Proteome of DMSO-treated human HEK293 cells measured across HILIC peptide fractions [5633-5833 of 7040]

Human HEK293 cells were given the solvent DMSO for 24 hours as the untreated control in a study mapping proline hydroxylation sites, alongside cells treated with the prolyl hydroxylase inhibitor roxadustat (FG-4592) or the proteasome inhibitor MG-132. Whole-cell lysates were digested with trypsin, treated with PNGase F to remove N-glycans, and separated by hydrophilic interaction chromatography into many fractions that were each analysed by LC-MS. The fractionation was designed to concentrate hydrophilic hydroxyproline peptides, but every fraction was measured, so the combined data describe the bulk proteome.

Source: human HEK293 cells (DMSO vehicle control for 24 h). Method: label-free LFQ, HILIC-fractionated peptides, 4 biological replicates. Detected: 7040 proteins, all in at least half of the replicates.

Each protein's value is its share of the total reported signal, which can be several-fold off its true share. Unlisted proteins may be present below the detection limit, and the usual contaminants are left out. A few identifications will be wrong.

- DMXL1 DmX-like protein 1: 8.2 ppm
- ZWINT Outer kinetochore KNL1 complex subunit ZWINT: 8.2 ppm
- CD63 CD63 antigen: 8.2 ppm, found in 2 of 4
- MAEA E3 ubiquitin-protein transferase MAEA: 8.2 ppm
- PRUNE1 Exopolyphosphatase PRUNE1: 8.2 ppm
- LONP2 Lon protease homolog 2, peroxisomal: 8.2 ppm, found in 3 of 4
- OSBPL10 Oxysterol-binding protein-related protein 10: 8.2 ppm
- FAM241B Protein FAM241B: 8.2 ppm, found in 2 of 4
- MAGI1 Membrane-associated guanylate kinase, WW and PDZ domain-containing protein 1: 8.2 ppm
- ATP2C1 Calcium-transporting ATPase type 2C member 1: 8.2 ppm
- CHD9 Chromodomain-helicase-DNA-binding protein 9: 8.1 ppm
- PPP1R13L RelA-associated inhibitor: 8.1 ppm
- ZNF691 Zinc finger protein 691: 8.1 ppm
- MT-ND4 NADH-ubiquinone oxidoreductase chain 4: 8.1 ppm, found in 3 of 4
- KLHL15 Kelch-like protein 15: 8.1 ppm
- RASA1 Ras GTPase-activating protein 1: 8.1 ppm
- DOLPP1 Dolichyldiphosphatase 1: 8.1 ppm, found in 3 of 4
- ASAH1 Acid ceramidase: 8.1 ppm
- HEMK2 Methyltransferase HEMK2: 8.1 ppm, found in 2 of 4
- SEC61G Protein transport protein Sec61 subunit gamma: 8.1 ppm
- SSNA1 Microtubule nucleation factor SSNA1: 8.1 ppm
- RIPOR1 Rho family-interacting cell polarization regulator 1: 8.1 ppm
- PPCDC Phosphopantothenoylcysteine decarboxylase: 8.1 ppm, found in 3 of 4
- STX6 Syntaxin-6: 8.1 ppm
- ADCY9 Adenylate cyclase type 9: 8.1 ppm
- FKRP Ribitol 5-phosphate transferase FKRP: 8.1 ppm, found in 2 of 4
- AMDHD2 N-acetylglucosamine-6-phosphate deacetylase: 8 ppm, found in 3 of 4
- ERLEC1 Endoplasmic reticulum lectin 1: 8 ppm
- PTPMT1 Phosphatidylglycerophosphatase and protein-tyrosine phosphatase 1: 8 ppm, found in 3 of 4
- MYBL2 Myb-related protein B: 8 ppm, found in 3 of 4
- WDR47 WD repeat-containing protein 47: 8 ppm, found in 3 of 4
- RABL2B/RABL2A Rab-like protein 2B: 8 ppm, found in 2 of 4
- PRR11 Proline-rich protein 11: 8 ppm, found in 3 of 4
- FBRS Probable fibrosin-1: 8 ppm
- ZNF664 Zinc finger protein 664: 8 ppm, found in 3 of 4
- PIGO GPI ethanolamine phosphate transferase 3, catalytic subunit: 8 ppm
- TRAF3IP1 TRAF3-interacting protein 1: 7.9 ppm, found in 3 of 4
- ERCC1 DNA excision repair protein ERCC-1: 7.9 ppm, found in 2 of 4
- PXK PX domain-containing protein kinase-like protein: 7.9 ppm, found in 2 of 4
- SMG7 Nonsense-mediated mRNA decay factor SMG7: 7.9 ppm
- RSBN1 Lysine-specific demethylase 9: 7.9 ppm
- CCNL2 Cyclin-L2: 7.9 ppm, found in 3 of 4
- HAUS4 HAUS augmin-like complex subunit 4: 7.9 ppm
- ERICH1 Glutamate-rich protein 1: 7.9 ppm, found in 3 of 4
- LRRC8E Volume-regulated anion channel subunit LRRC8E: 7.9 ppm
- FBXL15 F-box/LRR-repeat protein 15: 7.9 ppm, found in 2 of 4
- SPIRE1 Protein spire homolog 1: 7.9 ppm
- EN2 Homeobox protein engrailed-2: 7.9 ppm, found in 3 of 4
- HIPK1 Homeodomain-interacting protein kinase 1: 7.9 ppm, found in 3 of 4
- GTF2A2 Transcription initiation factor IIA subunit 2: 7.9 ppm, found in 3 of 4
- MTCL2 Microtubule cross-linking factor 2: 7.9 ppm, found in 3 of 4
- ZNF552 Zinc finger protein 552: 7.9 ppm
- YPEL5 Protein yippee-like 5: 7.8 ppm, found in 3 of 4
- TTI2 TELO2-interacting protein 2: 7.8 ppm
- TCF12 Transcription factor 12: 7.8 ppm, found in 3 of 4
- RINT1 RAD50-interacting protein 1: 7.8 ppm
- ACOT8 Acyl-coenzyme A thioesterase 8: 7.8 ppm, found in 2 of 4
- ITPR1 Inositol 1,4,5-trisphosphate-gated calcium channel ITPR1: 7.8 ppm
- NGLY1 Peptide-N(4)-(N-acetyl-beta-glucosaminyl)asparagine amidase: 7.8 ppm
- UBN1 Ubinuclein-1: 7.8 ppm
- DGKH Diacylglycerol kinase eta: 7.8 ppm
- LMO7 LIM domain only protein 7: 7.7 ppm, found in 3 of 4
- SH3PXD2B SH3 and PX domain-containing protein 2B: 7.7 ppm
- ZC3H8 Zinc finger CCCH domain-containing protein 8: 7.7 ppm
- CD151 CD151 antigen: 7.7 ppm, found in 3 of 4
- DXO Decapping and exoribonuclease protein: 7.7 ppm, found in 3 of 4
- UNC119 Protein unc-119 homolog A: 7.7 ppm, found in 3 of 4
- EML3 Echinoderm microtubule-associated protein-like 3: 7.7 ppm
- IREB2 Iron-responsive element-binding protein 2: 7.7 ppm, found in 3 of 4
- CROT Peroxisomal carnitine O-octanoyltransferase: 7.7 ppm, found in 3 of 4
- MTRF1L Peptide chain release factor 1-like, mitochondrial: 7.7 ppm, found in 3 of 4
- ERCC6 DNA excision repair protein ERCC-6: 7.7 ppm
- EFNB1 Ephrin-B1: 7.7 ppm
- GEN1 Flap endonuclease GEN homolog 1: 7.7 ppm
- ANKRD52 Serine/threonine-protein phosphatase 6 regulatory ankyrin repeat subunit C: 7.7 ppm
- CKS1B Cyclin-dependent kinases regulatory subunit 1: 7.7 ppm, found in 2 of 4
- INTS9 Integrator complex subunit 9: 7.7 ppm
- TCEAL3 Transcription elongation factor A protein-like 3: 7.7 ppm
- TUT1 Speckle targeted PIP5K1A-regulated poly(A) polymerase: 7.7 ppm, found in 3 of 4
- GDPGP1 GDP-D-glucose phosphorylase 1: 7.6 ppm, found in 2 of 4
- RPP25L Ribonuclease P protein subunit p25-like protein: 7.6 ppm, found in 3 of 4
- TWSG1 Twisted gastrulation protein homolog 1: 7.6 ppm, found in 2 of 4
- DPM2 Dolichol phosphate-mannose biosynthesis regulatory protein: 7.6 ppm, found in 2 of 4
- TPPP3 Tubulin polymerization-promoting protein family member 3: 7.6 ppm, found in 3 of 4
- MRPS21 Small ribosomal subunit protein bS21m: 7.6 ppm
- C6orf132 Uncharacterized protein C6orf132: 7.6 ppm
- WDR37 WD repeat-containing protein 37: 7.6 ppm
- MIB2 E3 ubiquitin-protein ligase MIB2: 7.5 ppm, found in 3 of 4
- YIPF2 Protein YIPF2: 7.5 ppm, found in 2 of 4
- NME4 Nucleoside diphosphate kinase, mitochondrial: 7.5 ppm, found in 2 of 4
- TBP/TBPL2 TATA-box-binding protein: 7.5 ppm, found in 3 of 4
- DDX55 ATP-dependent RNA helicase DDX55: 7.5 ppm
- LRIF1 Ligand-dependent nuclear receptor-interacting factor 1: 7.5 ppm, found in 3 of 4
- GPN3 GPN-loop GTPase 3: 7.5 ppm
- KANK1 KN motif and ankyrin repeat domain-containing protein 1: 7.5 ppm, found in 3 of 4
- ITGA1 Integrin alpha-1: 7.5 ppm, found in 3 of 4
- POC1A POC1 centriolar protein homolog A: 7.5 ppm, found in 2 of 4
- ZNF146 Zinc finger protein OZF: 7.5 ppm
- SMG6 Telomerase-binding protein EST1A: 7.5 ppm
- CAAP1 Caspase activity and apoptosis inhibitor 1: 7.5 ppm
- POT1 Protection of telomeres protein 1: 7.5 ppm, found in 3 of 4
- ATXN1L Ataxin-1-like: 7.5 ppm, found in 3 of 4
- AKAP10 A-kinase anchor protein 10, mitochondrial: 7.5 ppm, found in 3 of 4
- TMEM87A Transmembrane protein 87A: 7.4 ppm, found in 2 of 4
- ABL1 Tyrosine-protein kinase ABL1: 7.4 ppm
- NCK1 SH2/SH3 adapter protein NCK1: 7.4 ppm
- MYOF Myoferlin: 7.4 ppm, found in 2 of 4
- THAP11 THAP domain-containing protein 11: 7.4 ppm
- RTKN Rhotekin: 7.4 ppm, found in 3 of 4
- DCAF11 DDB1- and CUL4-associated factor 11: 7.4 ppm, found in 3 of 4
- SUMO3 Small ubiquitin-related modifier 3: 7.4 ppm, found in 2 of 4
- STIM2 Stromal interaction molecule 2: 7.4 ppm
- UPF3A Regulator of nonsense transcripts 3A: 7.4 ppm
- SLC25A32 Solute carrier family 25 member 32: 7.4 ppm, found in 3 of 4
- TP53I11 Tumor protein p53-inducible protein 11: 7.4 ppm, found in 2 of 4
- RLF Zinc finger protein Rlf: 7.3 ppm, found in 3 of 4
- MTRR Methionine synthase reductase: 7.3 ppm, found in 3 of 4
- EAF1 ELL-associated factor 1: 7.3 ppm, found in 3 of 4
- EPN2 Epsin-2: 7.3 ppm
- WEE1 Wee1-like protein kinase: 7.3 ppm, found in 3 of 4
- CCNL1 Cyclin-L1: 7.3 ppm, found in 3 of 4
- C1orf122 Uncharacterized protein C1orf122: 7.3 ppm
- URGCP Up-regulator of cell proliferation: 7.3 ppm
- TDRKH Tudor and KH domain-containing protein: 7.3 ppm
- CCDC85C Coiled-coil domain-containing protein 85C: 7.3 ppm, found in 3 of 4
- MED28 Mediator of RNA polymerase II transcription subunit 28: 7.3 ppm, found in 3 of 4
- ARID3B AT-rich interactive domain-containing protein 3B: 7.3 ppm, found in 3 of 4
- TSEN54 tRNA-splicing endonuclease subunit Sen54: 7.3 ppm, found in 3 of 4
- SLC35F2 Solute carrier family 35 member F2: 7.3 ppm, found in 2 of 4
- JARID2 Protein Jumonji: 7.3 ppm, found in 3 of 4
- ZNF711 Zinc finger protein 711: 7.3 ppm
- BHLHA15 Class A basic helix-loop-helix protein 15: 7.3 ppm, found in 3 of 4
- DLG5 Disks large homolog 5: 7.2 ppm, found in 3 of 4
- GPRC5C G-protein coupled receptor family C group 5 member C: 7.2 ppm, found in 3 of 4
- TAF9 Transcription initiation factor TFIID subunit 9: 7.2 ppm, found in 3 of 4
- MT1X Metallothionein-1X: 7.2 ppm, found in 2 of 4
- ATF6 Cyclic AMP-dependent transcription factor ATF-6 alpha: 7.2 ppm
- ENDOG Endonuclease G, mitochondrial: 7.2 ppm, found in 2 of 4
- JUND Transcription factor JunD: 7.2 ppm, found in 3 of 4
- RASA2 Ras GTPase-activating protein 2: 7.2 ppm
- SKA3 Spindle and kinetochore-associated protein 3: 7.2 ppm
- MTMR9 Myotubularin-related protein 9: 7.2 ppm, found in 3 of 4
- LRRC8A Volume-regulated anion channel subunit LRRC8A: 7.2 ppm, found in 3 of 4
- PTGR3 Prostaglandin reductase 3: 7.2 ppm, found in 3 of 4
- YEATS2 YEATS domain-containing protein 2: 7.2 ppm
- CCS Copper chaperone for superoxide dismutase: 7.2 ppm
- ABHD12 Lysophosphatidylserine lipase ABHD12: 7.2 ppm, found in 3 of 4
- ULK3 Serine/threonine-protein kinase ULK3: 7.2 ppm
- SEC22A Vesicle-trafficking protein SEC22a: 7.2 ppm, found in 2 of 4
- CEP135 Centrosomal protein of 135 kDa: 7.2 ppm, found in 3 of 4
- OXNAD1 Oxidoreductase NAD-binding domain-containing protein 1: 7.2 ppm
- BEND3 BEN domain-containing protein 3: 7.2 ppm
- SDSL Serine dehydratase-like: 7.2 ppm, found in 3 of 4
- NMRAL1 NmrA-like family domain-containing protein 1: 7.2 ppm, found in 3 of 4
- SALL1 Sal-like protein 1: 7.2 ppm
- IFITM3 Interferon-induced transmembrane protein 3: 7.1 ppm, found in 3 of 4
- DAGLB Diacylglycerol lipase-beta: 7.1 ppm
- MFAP3 Microfibril-associated glycoprotein 3: 7.1 ppm, found in 3 of 4
- MPC1 Mitochondrial pyruvate carrier 1: 7.1 ppm, found in 2 of 4
- TAP1 Antigen peptide transporter 1: 7.1 ppm, found in 3 of 4
- MRPL51 Large ribosomal subunit protein mL51: 7.1 ppm, found in 2 of 4
- ZNF574 Zinc finger protein 574: 7.1 ppm
- FOXO1 Forkhead box protein O1: 7.1 ppm
- MAD2L2 Mitotic spindle assembly checkpoint protein MAD2B: 7.1 ppm, found in 3 of 4
- SNAPC4 snRNA-activating protein complex subunit 4: 7.1 ppm
- FAM83B Protein FAM83B: 7.1 ppm, found in 3 of 4
- PTAR1 Protein prenyltransferase alpha subunit repeat-containing protein 1: 7.1 ppm, found in 3 of 4
- ZNF330 Zinc finger protein 330: 7.1 ppm, found in 3 of 4
- KPNA5 Importin subunit alpha-6: 7.1 ppm, found in 2 of 4
- RC3H1 Roquin-1: 7.1 ppm, found in 3 of 4
- BAZ2B Bromodomain adjacent to zinc finger domain protein 2B: 7.1 ppm, found in 2 of 4
- CKAP2L Cytoskeleton-associated protein 2-like: 7 ppm, found in 3 of 4
- INO80 Chromatin-remodeling ATPase INO80: 7 ppm
- GLCCI1 Glucocorticoid-induced transcript 1 protein: 7 ppm, found in 3 of 4
- HOXA11 Homeobox protein Hox-A11: 7 ppm, found in 3 of 4
- LATS1 Serine/threonine-protein kinase LATS1: 7 ppm
- TMED8 Protein TMED8: 7 ppm, found in 3 of 4
- PDSS2 All trans-polyprenyl-diphosphate synthase PDSS2: 7 ppm
- ZNF507 Zinc finger protein 507: 7 ppm
- NKAPD1 Uncharacterized protein NKAPD1: 7 ppm, found in 2 of 4
- HES1 Transcription factor HES-1: 7 ppm, found in 3 of 4
- MBLAC2 Acyl-coenzyme A thioesterase MBLAC2: 7 ppm
- SUPT3H Transcription initiation protein SPT3 homolog: 7 ppm, found in 2 of 4
- EDIL3 EGF-like repeat and discoidin I-like domain-containing protein 3: 7 ppm
- MMS22L Protein MMS22-like: 7 ppm, found in 3 of 4
- MSMO1 Methylsterol monooxygenase 1: 7 ppm, found in 2 of 4
- DDX11 ATP-dependent DNA helicase DDX11: 7 ppm, found in 2 of 4
- DENND5B DENN domain-containing protein 5B: 7 ppm, found in 3 of 4
- ZNF217 Zinc finger protein 217: 7 ppm, found in 2 of 4
- ATRIP ATR-interacting protein: 7 ppm
- PAN3 PAN2-PAN3 deadenylation complex subunit PAN3: 6.9 ppm
- FOXJ3 Forkhead box protein J3: 6.9 ppm, found in 3 of 4
- BICC1 Protein bicaudal C homolog 1: 6.9 ppm
- TMOD2 Tropomodulin-2: 6.9 ppm
- PHLDB1 Pleckstrin homology-like domain family B member 1: 6.9 ppm, found in 3 of 4
- SERGEF Secretion-regulating guanine nucleotide exchange factor: 6.9 ppm
- LIN54 Protein lin-54 homolog: 6.9 ppm
- WDFY3 WD repeat and FYVE domain-containing protein 3: 6.9 ppm
- ATG101 Autophagy-related protein 101: 6.9 ppm, found in 3 of 4
- SLC27A3 Long-chain fatty acid transport protein 3: 6.8 ppm, found in 3 of 4
- FAM222B Protein FAM222B: 6.8 ppm, found in 2 of 4